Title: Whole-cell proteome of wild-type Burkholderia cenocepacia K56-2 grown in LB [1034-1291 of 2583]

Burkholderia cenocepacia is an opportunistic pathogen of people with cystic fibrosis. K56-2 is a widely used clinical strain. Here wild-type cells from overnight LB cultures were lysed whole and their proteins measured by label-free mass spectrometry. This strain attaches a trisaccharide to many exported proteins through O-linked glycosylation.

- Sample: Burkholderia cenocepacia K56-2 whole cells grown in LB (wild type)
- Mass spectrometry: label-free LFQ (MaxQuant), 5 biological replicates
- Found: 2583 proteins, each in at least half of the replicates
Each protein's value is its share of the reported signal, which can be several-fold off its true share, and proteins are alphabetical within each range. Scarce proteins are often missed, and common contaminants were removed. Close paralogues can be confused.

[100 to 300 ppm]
{"Gene": "BCAL0506", "Accession": "B4E7Z7", "Description": "3',5'-cyclic-nucleotide phosphodiesterase"}
{"Gene": "BCAL0700", "Accession": "B4E9Q0", "Description": "Lipoprotein"}
{"Gene": "BCAL0893", "Accession": "B4EBE4", "Description": "Phosphotransferase enzyme family protein"}
{"Gene": "BCAL1090", "Accession": "B4ED26", "Description": "ABC transporter ATP-binding protein"}
{"Gene": "BCAL1278", "Accession": "B4E5G5", "Description": "Exopolyphosphatase"}
{"Gene": "BCAL1300", "Accession": "B4E5I5", "Description": "Uncharacterized protein"}
{"Gene": "BCAL1431", "Accession": "B4E6Z7", "Description": "Ribose ABC transport system, substrate-binding exported protein"}
{"Gene": "BCAL1548", "Accession": "B4E844", "Description": "Sugar ABC transport system, lipoprotein"}
{"Gene": "BCAL1639", "Accession": "B4E8R2", "Description": "Protein tas"}
{"Gene": "BCAL1885", "Accession": "B4EAX0", "Description": "Membrane protein"}
{"Gene": "BCAL2116", "Accession": "B4ECQ7", "Description": "Acyl-CoA-binding protein"}
{"Gene": "BCAL2159", "Accession": "B4ED82", "Description": "EthD domain-containing protein"}
{"Gene": "BCAL2197", "Accession": "B4EDS6", "Description": "Iron-sulfur cluster assembly scaffold protein IscU"}
{"Gene": "BCAL2300", "Accession": "B4EEN9", "Description": "Exported protein"}
{"Gene": "BCAL2325", "Accession": "B4EER3", "Description": "MaoC-like domain-containing protein"}
{"Gene": "BCAL2705", "Accession": "B4E8X9", "Description": "ABC transporter ATP-binding protein"}
{"Gene": "BCAL2706", "Accession": "B4E8Y0", "Description": "ABC transporter ATP-binding protein"}
{"Gene": "BCAL3028", "Accession": "B4EBR2", "Description": "Acetyltransferase (GNAT) family protein"}
{"Gene": "BCAL3291", "Accession": "B4EE13", "Description": "Pyridoxal phosphate homeostasis protein"}
{"Gene": "BCAM0061", "Accession": "B4EGI5", "Description": "3-oxoadipate enol-lactonase I"}
{"Gene": "BCAM0308", "Accession": "B4EIC0", "Description": "Glutamyl-tRNA amidotransferase"}
{"Gene": "BCAM0511", "Accession": "B4EK13", "Description": "Esterase"}
{"Gene": "BCAM1708", "Accession": "B4EL86", "Description": "Aldo/keto reductase"}
{"Gene": "BCAM1920", "Accession": "B4EMI3", "Description": "Hypothetical phage protein"}
{"Gene": "BCAM2073", "Accession": "B4EFE1", "Description": "Exported protein"}
{"Gene": "BCAM2084", "Accession": "B4EFF2", "Description": "Virion core protein"}
{"Gene": "BCAM2280", "Accession": "B4EGZ6", "Description": "Solute-binding component of ABC transporter"}
{"Gene": "BCAS0667", "Accession": "B4EP61", "Description": "Uncharacterized protein"}
{"Gene": "BCAS0717", "Accession": "B4EPA7", "Description": "NB-ARC domain-containing protein"}
{"Gene": "BceJ2315_61450", "Accession": "B4EKX6", "Description": "Putative hydrolase BceJ2315_61450"}
{"Gene": "braF", "Accession": "B4EGH9", "Description": "Amino acid ABC transporter ATP-binding protein"}
{"Gene": "cheB", "Accession": "B4EE59", "Description": "Protein-glutamate methylesterase/protein-glutamine glutaminase"}
{"Gene": "cysN", "Accession": "B4E8V4", "Description": "sulfate adenylyltransferase"}
{"Gene": "dfrA", "Accession": "B4EAM3", "Description": "Dihydrofolate reductase"}
{"Gene": "edd", "Accession": "B4EEV5", "Description": "Phosphogluconate dehydratase"}
{"Gene": "gor", "Accession": "B4E8M8", "Description": "Glutathione reductase"}
{"Gene": "map", "Accession": "B4ECI8", "Description": "Methionine aminopeptidase"}
{"Gene": "mscL", "Accession": "B4EC31", "Description": "Large-conductance mechanosensitive channel"}
{"Gene": "msrB", "Accession": "B4EBK9", "Description": "Peptide methionine sulfoxide reductase MsrB"}
{"Gene": "nadC", "Accession": "B4E8Z0", "Description": "Probable nicotinate-nucleotide pyrophosphorylase [carboxylating]"}
{"Gene": "ribE", "Accession": "B4EBT5", "Description": "Riboflavin synthase"}
{"Gene": "rsfS", "Accession": "B4E5S0", "Description": "Ribosomal silencing factor RsfS"}
{"Gene": "ybeY", "Accession": "B4EBG0", "Description": "Endoribonuclease YbeY"}

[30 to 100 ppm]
{"Gene name": "acoA", "Protein id": "B4EAZ7", "Protein name": "Acetoin:2,6-dichlorophenolindophenol oxidoreductase alpha subunit"}
{"Gene name": "acoC", "Protein id": "B4EAZ5", "Protein name": "Dihydrolipoyllysine-residue acetyltransferase component of acetoin cleaving system"}
{"Gene name": "aer", "Protein id": "B4EJR3", "Protein name": "Aerotaxis receptor"}
{"Gene name": "ald", "Protein id": "B4EIC9", "Protein name": "Alanine dehydrogenase"}
{"Gene name": "astE", "Protein id": "B4ED00", "Protein name": "Succinylglutamate desuccinylase"}
{"Gene name": "BCAL0047", "Protein id": "B4EEZ6", "Protein name": "Acyl-CoA dehydrogenase"}
{"Gene name": "BCAL0055", "Protein id": "B4EF08", "Protein name": "P-type Zn(2+) transporter"}
{"Gene name": "BCAL0056", "Protein id": "B4EF09", "Protein name": "AraC family regulatory protein"}
{"Gene name": "BCAL0072", "Protein id": "B4EF25", "Protein name": "Membrane protein"}
{"Gene name": "BCAL0076", "Protein id": "B4EF29", "Protein name": "Lipoprotein"}
{"Gene name": "BCAL0210", "Protein id": "B4E596", "Protein name": "TetR family regulatory protein"}
{"Gene name": "BCAL0211", "Protein id": "B4E597", "Protein name": "DUF1835 domain-containing protein"}
{"Gene name": "BCAL0267", "Protein id": "B4E5Z1", "Protein name": "Cytochrome c biogenesis protein"}
{"Gene name": "BCAL0285", "Protein id": "B4E608", "Protein name": "ABC transporter ATP-binding protein"}
{"Gene name": "BCAL0287", "Protein id": "B4E610", "Protein name": "Outer membrane protein"}
{"Gene name": "BCAL0301", "Protein id": "B4E624", "Protein name": "ABC transporter ATP-binding protein"}
{"Gene name": "BCAL0303", "Protein id": "B4E626", "Protein name": "Membrane protein"}
{"Gene name": "BCAL0307", "Protein id": "B4E630", "Protein name": "ABC transporter ATP-binding protein"}
{"Gene name": "BCAL0332", "Protein id": "B4E6Q4", "Protein name": "Stringent starvation protein B"}
{"Gene name": "BCAL0337", "Protein id": "B4E6Q9", "Protein name": "Type VI secretion system protein TssL"}
{"Gene name": "BCAL0350", "Protein id": "B4E6S2", "Protein name": "Type VI secretion system-associated protein TagF"}
{"Gene name": "BCAL0418", "Protein id": "B4E7C6", "Protein name": "Type I restriction enzyme specificity protein"}
{"Gene name": "BCAL0460", "Protein id": "B4E7V2", "Protein name": "D-isomer specific 2-hydroxyacid dehydrogenase"}
{"Gene name": "BCAL0461", "Protein id": "B4E7V3", "Protein name": "LysR family regulatory protein"}
{"Gene name": "BCAL0471", "Protein id": "B4E7W3", "Protein name": "histidine kinase"}
{"Gene name": "BCAL0499", "Protein id": "B4E7Z0", "Protein name": "Two-component regulatory system, response regulator protein"}
{"Gene name": "BCAL0557", "Protein id": "B4E8K0", "Protein name": "Glutathione S-transferase"}
{"Gene name": "BCAL0631", "Protein id": "B4E955", "Protein name": "hydroxymethylglutaryl-CoA lyase"}
{"Gene name": "BCAL0688", "Protein id": "B4E9N8", "Protein name": "Alginate biosynthesis protein AlgP"}
{"Gene name": "BCAL0694", "Protein id": "B4E9P4", "Protein name": "biotin--[biotin carboxyl-carrier protein] ligase"}
{"Gene name": "BCAL0716", "Protein id": "B4E9R6", "Protein name": "Trifunctional protein [includes: enoyl-CoA hydratase 3,2-trans-enoyl-CoA isomerase 3-hydroxyacyl-CoA dehydrogenase]"}
{"Gene name": "BCAL0740", "Protein id": "B4EA65", "Protein name": "Exported protein"}
{"Gene name": "BCAL0757", "Protein id": "B4EA82", "Protein name": "Membrane protein"}
{"Gene name": "BCAL0794", "Protein id": "B4EAQ7", "Protein name": "16S rRNA (Guanine(966)-N(2))-methyltransferase RsmD"}
{"Gene name": "BCAL0814", "Protein id": "B4EAS5", "Protein name": "ABC transporter ATP-binding protein"}
{"Gene name": "BCAL0860", "Protein id": "B4EBB1", "Protein name": "Protease"}
{"Gene name": "BCAL0863", "Protein id": "B4EBB4", "Protein name": "Cysteine peptidase, family C56"}
{"Gene name": "BCAL0864", "Protein id": "B4EBB5", "Protein name": "D-serine dehydratase-like domain-containing protein"}
{"Gene name": "BCAL0879", "Protein id": "B4EBD0", "Protein name": "Membrane protein"}
{"Gene name": "BCAL0910", "Protein id": "B4EBG1", "Protein name": "PhoH-like protein"}
{"Gene name": "BCAL0930", "Protein id": "B4EBW0", "Protein name": "Gamma-glutamyltransferase"}
{"Gene name": "BCAL0970", "Protein id": "B4EAK8", "Protein name": "CreA protein 1"}
{"Gene name": "BCAL0984", "Protein id": "B4EAJ4", "Protein name": "Haloacid dehalogenase-like hydrolase"}
{"Gene name": "BCAL0988", "Protein id": "B4EAJ0", "Protein name": "7-methyl-GTP pyrophosphatase"}
{"Gene name": "BCAL1011", "Protein id": "B4EA42", "Protein name": "Sigma-54 interacting response regulator protein"}
{"Gene name": "BCAL1026", "Protein id": "B4EA30", "Protein name": "GAF domain-containing protein"}
{"Gene name": "BCAL1044", "Protein id": "B4ECK6", "Protein name": "GntR family regulatory protein"}
{"Gene name": "BCAL1049", "Protein id": "B4ECL1", "Protein name": "Luciferase-like monooxygenase"}
{"Gene name": "BCAL1139", "Protein id": "B4EDM1", "Protein name": "Hydrolase"}
{"Gene name": "BCAL1274", "Protein id": "B4E5G1", "Protein name": "Phosphate-specific transport system accessory protein PhoU"}
{"Gene name": "BCAL1429", "Protein id": "B4E6Z5", "Protein name": "TPP-binding acetolactate synthase"}
{"Gene name": "BCAL1460", "Protein id": "B4E726", "Protein name": "FAD-binding reductase"}
{"Gene name": "BCAL1495", "Protein id": "B4E7J9", "Protein name": "DNA-binding protein"}
{"Gene name": "BCAL1503", "Protein id": "B4E7K7", "Protein name": "Transcriptional regulator protein"}
{"Gene name": "BCAL1518", "Protein id": "B4E7M2", "Protein name": "AFG1-like ATPase"}
{"Gene name": "BCAL1630", "Protein id": "B4E8Q3", "Protein name": "DUF695 domain-containing protein"}
{"Gene name": "BCAL1715", "Protein id": "B4E9B3", "Protein name": "DUF1993 domain-containing protein"}
{"Gene name": "BCAL1752", "Protein id": "B4E9T3", "Protein name": "BD-FAE-like domain-containing protein"}
{"Gene name": "BCAL1970", "Protein id": "B4EBJ8", "Protein name": "Thioesterase superfamily protein"}
{"Gene name": "BCAL2028", "Protein id": "B4EC35", "Protein name": "LysR family regulatory protein"}
{"Gene name": "BCAL2102", "Protein id": "B4ECP2", "Protein name": "ArsC family protein"}
{"Gene name": "BCAL2107", "Protein id": "B4ECP7", "Protein name": "Probable ATP-binding protein YheS"}
{"Gene name": "BCAL2158", "Protein id": "B4ED81", "Protein name": "FAD dependent oxidoreductase"}
{"Gene name": "BCAL2220", "Protein id": "B4EDU9", "Protein name": "Endonuclease/exonuclease/phosphatase family protein"}
{"Gene name": "BCAL2313", "Protein id": "B4EEQ1", "Protein name": "DUF2863 family protein"}
{"Gene name": "BCAL2329", "Protein id": "B4EER7", "Protein name": "GDP-mannose pyrophosphatase"}
{"Gene name": "BCAL2368", "Protein id": "B4E5P6", "Protein name": "Cytokinin riboside 5'-monophosphate phosphoribohydrolase"}
{"Gene name": "BCAL2386", "Protein id": "B4E5R4", "Protein name": "Dehydrogenase"}
{"Gene name": "BCAL2649", "Protein id": "B4E8E3", "Protein name": "DUF3460 family protein"}
{"Gene name": "BCAL2653", "Protein id": "B4E8E7", "Protein name": "ParA family ATPase"}
{"Gene name": "BCAL2711", "Protein id": "B4E8Y5", "Protein name": "Peptidyl-prolyl cis-trans isomerase"}
{"Gene name": "BCAL2789", "Protein id": "B4E9I8", "Protein name": "AnsC family regulatory protein"}
{"Gene name": "BCAL2808", "Protein id": "B4E9Z2", "Protein name": "Periplasmic ABC transporter substrate-binding component"}
{"Gene name": "BCAL2831", "Protein id": "B4EA15", "Protein name": "Two-component regulatory system, response regulator protein"}
{"Gene name": "BCAL2936", "Protein id": "B4EAP4", "Protein name": "Exported protein"}
{"Gene name": "BCAL2980", "Protein id": "B4EB79", "Protein name": "Oxygenase"}
{"Gene name": "BCAL3016", "Protein id": "B4EBQ0", "Protein name": "Heme chaperone HemW"}
{"Gene name": "BCAL3032", "Protein id": "B4EBR6", "Protein name": "Replication-associated recombination protein A"}
{"Gene name": "BCAL3056", "Protein id": "B4EBU0", "Protein name": "Aminotransferase"}
{"Gene name": "BCAL3060", "Protein id": "B4EBU5", "Protein name": "NADP oxidoreductase"}
{"Gene name": "BCAL3177", "Protein id": "B4ECW8", "Protein name": "Aminotransferase"}
{"Gene name": "BCAL3247", "Protein id": "B4EDG5", "Protein name": "Small-conductance mechanosensitive channel"}
{"Gene name": "BCAL3342", "Protein id": "B4EET0", "Protein name": "Phosphoglycerate mutase"}
{"Gene name": "BCAL3393", "Protein id": "B4EEY1", "Protein name": "Barstar (barnase inhibitor) domain-containing protein"}
{"Gene name": "BCAL3414", "Protein id": "B4E5U4", "Protein name": "Exoribonuclease II"}
{"Gene name": "BCAL3423", "Protein id": "B4E5V3", "Protein name": "Membrane protein"}
{"Gene name": "BCAL3434", "Protein id": "B4E5W4", "Protein name": "Hypoxanthine phosphoribosyltransferase"}
{"Gene name": "BCAL3456", "Protein id": "B4E5Y6", "Protein name": "Glutathione-dependent peroxiredoxin"}
{"Gene name": "BCAL3473", "Protein id": "B4E6K3", "Protein name": "Outer membrane porin"}
{"Gene name": "BCAL3529", "Protein id": "B4E7A3", "Protein name": "Cobalamin synthesis protein/P47K"}
{"Gene name": "BCAM0002", "Protein id": "B4EFY7", "Protein name": "Arsenate reductase"}
{"Gene name": "BCAM0005", "Protein id": "B4EFZ0", "Protein name": "Replication protein"}
{"Gene name": "BCAM0139", "Protein id": "B4EH39", "Protein name": "Phosphotransferase family protein"}
{"Gene name": "BCAM0221", "Protein id": "B4EHQ3", "Protein name": "Two-component regulatory system, response regulator protein"}
{"Gene name": "BCAM0272", "Protein id": "B4EI82", "Protein name": "Acetyltransferase-GNAT family"}
{"Gene name": "BCAM0276", "Protein id": "B4EI87", "Protein name": "Universal stress protein"}
{"Gene name": "BCAM0300", "Protein id": "B4EIB2", "Protein name": "Metallo-beta-lactamase superfamily protein"}
{"Gene name": "BCAM0311", "Protein id": "B4EIQ2", "Protein name": "Phosphofructokinase"}
{"Gene name": "BCAM0491", "Protein id": "B4EJZ3", "Protein name": "TonB-dependent receptor"}
{"Gene name": "BCAM0679", "Protein id": "B4ELN0", "Protein name": "Uncharacterized protein"}
{"Gene name": "BCAM0829", "Protein id": "B4EMN1", "Protein name": "Riboflavin synthase"}
{"Gene name": "BCAM0900", "Protein id": "B4EN18", "Protein name": "Exported protein"}
{"Gene name": "BCAM0971", "Protein id": "B4EFB6", "Protein name": "FAD assembly factor SdhE"}
{"Gene name": "BCAM1003", "Protein id": "B4EFL1", "Protein name": "Epimerase"}
{"Gene name": "BCAM1156", "Protein id": "B4EGR1", "Protein name": "Isochorismatase"}
{"Gene name": "BCAM1187", "Protein id": "B4EGU2", "Protein name": "TonB-dependent siderophore receptor"}
{"Gene name": "BCAM1244", "Protein id": "B4EHC4", "Protein name": "Phosphonopyruvate decarboxylase"}
{"Gene name": "BCAM1377", "Protein id": "B4EIF3", "Protein name": "ABC transporter ATP-binding protein"}
{"Gene name": "BCAM1538", "Protein id": "B4EJM8", "Protein name": "Dehydrogenase, monooxygenase subunit"}
{"Gene name": "BCAM1556", "Protein id": "B4EJP8", "Protein name": "Succinylglutamate desuccinylase/ aspartoacylase"}
{"Gene name": "BCAM1619", "Protein id": "B4EK82", "Protein name": "Cold shock-like protein CspA"}
{"Gene name": "BCAM1700", "Protein id": "B4EL78", "Protein name": "Acetyltransferase"}
{"Gene name": "BCAM1734", "Protein id": "B4ELB2", "Protein name": "Cytochrome C"}
{"Gene name": "BCAM1743", "Protein id": "B4ELC1", "Protein name": "Periplasmic solute-binding protein"}
{"Gene name": "BCAM1762", "Protein id": "B4ELS1", "Protein name": "Solute-binding protein"}
{"Gene name": "BCAM1770", "Protein id": "B4ELS9", "Protein name": "ABC transporter, substrate-binding protein"}
{"Gene name": "BCAM1787", "Protein id": "B4ELU8", "Protein name": "Porin"}
{"Gene name": "BCAM1804", "Protein id": "B4ELW4", "Protein name": "Methyl-accepting chemotaxis protein"}
{"Gene name": "BCAM1809", "Protein id": "B4ELW9", "Protein name": "MerR family regulatory protein"}
{"Gene name": "BCAM2020", "Protein id": "B4EN65", "Protein name": "2-dehydropantoate 2-reductase"}
{"Gene name": "BCAM2070", "Protein id": "B4EFD8", "Protein name": "DUF1653 domain-containing protein"}
{"Gene name": "BCAM2071", "Protein id": "B4EFD9", "Protein name": "Acetyltransferase"}
{"Gene name": "BCAM2238", "Protein id": "B4EGG9", "Protein name": "Short-chain dehydrogenase/reductase"}
{"Gene name": "BCAM2325", "Protein id": "B4EHH4", "Protein name": "Dipeptidase"}
{"Gene name": "BCAM2350", "Protein id": "B4EHJ9", "Protein name": "ABC transporter ATP-binding protein"}
{"Gene name": "BCAM2594", "Protein id": "B4EJU3", "Protein name": "Alcohol dehydrogenase"}
{"Gene name": "BCAM2688", "Protein id": "B4EKV7", "Protein name": "Isomerase"}
{"Gene name": "BCAM2736", "Protein id": "B4EL04", "Protein name": "Phage tail protein"}
{"Gene name": "BCAM2771", "Protein id": "B4ELG9", "Protein name": "Dihydrodipicolinate synthetase"}
{"Gene name": "BCAM2772", "Protein id": "B4ELH0", "Protein name": "Class II aldolase"}
{"Gene name": "BCAM2802", "Protein id": "B4ELK0", "Protein name": "LysR family regulatory protein"}
{"Gene name": "BCAM2828", "Protein id": "B4EM06", "Protein name": "Membrane protein"}
{"Gene name": "BCAM2829", "Protein id": "B4EM07", "Protein name": "VacJ family lipoprotein"}
{"Gene name": "BCAS0105", "Protein id": "B4EPM2", "Protein name": "dTDP-4-dehydrorhamnose reductase"}
{"Gene name": "BCAS0138", "Protein id": "B4EPQ5", "Protein name": "aldehyde dehydrogenase (NAD(+))"}
{"Gene name": "BCAS0215", "Protein id": "B4EPY1", "Protein name": "Exported protein"}
{"Gene name": "BCAS0219", "Protein id": "B4EPY5", "Protein name": "Exported protein"}
{"Gene name": "BCAS0223", "Protein id": "B4EPY9", "Protein name": "Fatty acid desaturase"}
{"Gene name": "BCAS0242", "Protein id": "B4EQ09", "Protein name": "Solute-binding protein family 3/N-terminal domain-containing protein"}
{"Gene name": "BCAS0666", "Protein id": "B4EP60", "Protein name": "Ankyrin-repeat exported protein"}
{"Gene name": "BCAS0675", "Protein id": "B4EP69", "Protein name": "Uncharacterized protein"}
{"Gene name": "BCAS0723", "Protein id": "B4EPB1", "Protein name": "DUF1016 domain-containing protein"}
{"Gene name": "BceJ2315_23480", "Protein id": "B4E5R6", "Protein name": "Probable transcriptional regulatory protein BceJ2315_23480"}
{"Gene name": "BceJ2315_62050", "Protein id": "B4ELG6", "Protein name": "UPF0502 protein BceJ2315_62050"}
{"Gene name": "betB", "Protein id": "B4EHJ1", "Protein name": "Betaine aldehyde dehydrogenase"}
{"Gene name": "cblA", "Protein id": "B4ELG0", "Protein name": "Giant cable pilus"}
{"Gene name": "cca", "Protein id": "B4E8K1", "Protein name": "Multifunctional CCA protein"}
{"Gene name": "ctaD", "Protein id": "B4EA75", "Protein name": "Cytochrome c oxidase subunit 1"}
{"Gene name": "cysB", "Protein id": "B4E8V9", "Protein name": "HTH-type transcriptional regulator CysB"}
{"Gene name": "cysC", "Protein id": "B4EDD5", "Protein name": "Adenylyl-sulfate kinase"}
{"Gene name": "cysD1", "Protein id": "B4E8V5", "Protein name": "Sulfate adenylyltransferase subunit 2"}
{"Gene name": "cysI", "Protein id": "B4E8V8", "Protein name": "Sulfite reductase"}
{"Gene name": "cysS", "Protein id": "B4ED73", "Protein name": "Cysteine--tRNA ligase"}
{"Gene name": "dacB", "Protein id": "B4EA16", "Protein name": "D-alanyl-D-alanine carboxypeptidase/endopeptidase (Penicillin-binding protein)"}
{"Gene name": "dan", "Protein id": "B4EBB7", "Protein name": "D-aminoacylase"}
{"Gene name": "dapE", "Protein id": "B4ECP3", "Protein name": "Succinyl-diaminopimelate desuccinylase"}
{"Gene name": "darP", "Protein id": "B4EAM5", "Protein name": "Dual-action ribosomal maturation protein DarP"}
{"Gene name": "dbpA", "Protein id": "B4EH73", "Protein name": "ATP-independent RNA helicase"}
{"Gene name": "dfp", "Protein id": "B4E8Z9", "Protein name": "Coenzyme A biosynthesis bifunctional protein CoaBC"}
{"Gene name": "dnaA", "Protein id": "B4E7D1", "Protein name": "Chromosomal replication initiator protein DnaA"}
{"Gene name": "dnaB", "Protein id": "B4EB27", "Protein name": "Replicative DNA helicase"}
{"Gene name": "dppB", "Protein id": "B4E8I8", "Protein name": "Dipeptide transport system permease protein"}
{"Gene name": "engB", "Protein id": "B4E5Y9", "Protein name": "Probable GTP-binding protein EngB"}
{"Gene name": "EPZ89022.1", "Protein id": "EPZ89022.1", "Protein name": ""}
{"Gene name": "EPZ90064.1", "Protein id": "EPZ90064.1", "Protein name": ""}
{"Gene name": "estC", "Protein id": "B4EM13", "Protein name": "Esterase"}
{"Gene name": "fdsA", "Protein id": "B4EB77", "Protein name": "NAD-dependent formate dehydrogenase alpha subunit"}
{"Gene name": "folC", "Protein id": "B4EFK4", "Protein name": "Dihydrofolate synthase/folylpolyglutamate synthase"}
{"Gene name": "ftsY", "Protein id": "B4EAQ6", "Protein name": "Signal recognition particle receptor FtsY"}
{"Gene name": "glnE", "Protein id": "B4EE00", "Protein name": "Bifunctional glutamine synthetase adenylyltransferase/adenylyl-removing enzyme"}
{"Gene name": "gltJ", "Protein id": "B4EEU5", "Protein name": "Glutamate/aspartate transport system permease protein"}
{"Gene name": "gmhA", "Protein id": "B4EE87", "Protein name": "Phosphoheptose isomerase"}
{"Gene name": "gspE", "Protein id": "B4E7A0", "Protein name": "Type II secretion system protein E"}
{"Gene name": "hemN", "Protein id": "B4ECB5", "Protein name": "Coproporphyrinogen-III oxidase"}
{"Gene name": "hpaR", "Protein id": "B4EIE1", "Protein name": "Homoprotocatechuate degradative operon repressor"}
{"Gene name": "hutI", "Protein id": "B4EDX1", "Protein name": "Imidazolonepropionase"}
{"Gene name": "idh", "Protein id": "B4E701", "Protein name": "Inositol 2-dehydrogenase"}
{"Gene name": "kup", "Protein id": "B4EAH0", "Protein name": "Probable potassium transport system protein Kup"}
{"Gene name": "ldhA", "Protein id": "B4ECX0", "Protein name": "Probable D-lactate dehydrogenase"}
{"Gene name": "lipA", "Protein id": "B4E9R0", "Protein name": "Lipoyl synthase"}
{"Gene name": "lptA", "Protein id": "B4EAS6", "Protein name": "Lipopolysaccharide export system protein LptA"}
{"Gene name": "lpxK", "Protein id": "B4E9F8", "Protein name": "Tetraacyldisaccharide 4'-kinase"}
{"Gene name": "nadK", "Protein id": "B4EDZ8", "Protein name": "NAD kinase"}
{"Gene name": "oppA", "Protein id": "B4EKZ7", "Protein name": "Periplasmic oligopeptide-binding protein"}
{"Gene name": "orn", "Protein id": "B4EAM7", "Protein name": "Oligoribonuclease"}
{"Gene name": "pBCA054", "Protein id": "B4EQJ3", "Protein name": "LuxR family regulatory protein"}
{"Gene name": "pBCA087", "Protein id": "B4EQM2", "Protein name": "NUDIX hydrolase family protein"}
{"Gene name": "pcaI", "Protein id": "B4EGI2", "Protein name": "3-oxoadipate CoA-transferase subunit A"}
{"Gene name": "penA", "Protein id": "B4EFW2", "Protein name": "Beta-lactamase"}
{"Gene name": "pepX", "Protein id": "B4EHZ5", "Protein name": "Xaa-Pro dipeptidyl-peptidase"}
{"Gene name": "ppnP", "Protein id": "B4ELA5", "Protein name": "Pyrimidine/purine nucleoside phosphorylase"}
{"Gene name": "priA", "Protein id": "B4EEZ4", "Protein name": "Replication restart protein PriA"}
{"Gene name": "purK", "Protein id": "B4EA20", "Protein name": "N5-carboxyaminoimidazole ribonucleotide synthase"}
{"Gene name": "queA", "Protein id": "B4EE24", "Protein name": "S-adenosylmethionine:tRNA ribosyltransferase-isomerase"}
{"Gene name": "radA", "Protein id": "B4ECP9", "Protein name": "DNA repair protein RadA"}
{"Gene name": "rbsK", "Protein id": "B4E8T4", "Protein name": "Ribokinase"}
{"Gene name": "rhlE1", "Protein id": "B4EBW3", "Protein name": "ATP-dependent RNA helicase RhlE"}
{"Gene name": "rlmB", "Protein id": "B4E850", "Protein name": "23S rRNA (guanosine-2'-O-)-methyltransferase RlmB"}
{"Gene name": "rmlA", "Protein id": "B4ECS5", "Protein name": "Glucose-1-phosphate thymidylyltransferase"}
{"Gene name": "rmlC", "Protein id": "B4ECS4", "Protein name": "dTDP-4-dehydrorhamnose 3,5-epimerase"}
{"Gene name": "rsmA", "Protein id": "B4EBE8", "Protein name": "Ribosomal RNA small subunit methyltransferase A"}
{"Gene name": "rsmH", "Protein id": "B4E6K0", "Protein name": "Ribosomal RNA small subunit methyltransferase H"}
{"Gene name": "ruvA", "Protein id": "B4EES6", "Protein name": "Holliday junction branch migration complex subunit RuvA"}
{"Gene name": "ruvB", "Protein id": "B4EES7", "Protein name": "Holliday junction branch migration complex subunit RuvB"}
{"Gene name": "secY", "Protein id": "B4E5E0", "Protein name": "Protein translocase subunit SecY"}
{"Gene name": "selD", "Protein id": "B4EJQ7", "Protein name": "Selenide, water dikinase"}
{"Gene name": "spoT", "Protein id": "B4EBP4", "Protein name": "Guanosine-3',5'-bis(Diphosphate) 3'-pyrophosphohydrolase"}
{"Gene name": "surE", "Protein id": "B4EIV4", "Protein name": "5'-nucleotidase SurE"}
{"Gene name": "tolQ", "Protein id": "B4EDB7", "Protein name": "Tol-Pal system protein TolQ"}
{"Gene name": "trpD", "Protein id": "B4E7A8", "Protein name": "Anthranilate phosphoribosyltransferase"}
{"Gene name": "trpG", "Protein id": "B4E7A9", "Protein name": "Anthranilate synthase component II"}
{"Gene name": "ugpQ", "Protein id": "B4E609", "Protein name": "Glycerophosphoryl diester phosphodiesterase"}
{"Gene name": "waaF", "Protein id": "B4EBZ7", "Protein name": "lipopolysaccharide heptosyltransferase II"}
{"Gene name": "wbxC", "Protein id": "B4ECE4", "Protein name": "Acetyltransferase"}
{"Gene name": "wcbR", "Protein id": "B4EDD9", "Protein name": "Capsular polysaccharide biosynthesis fatty acid synthase"}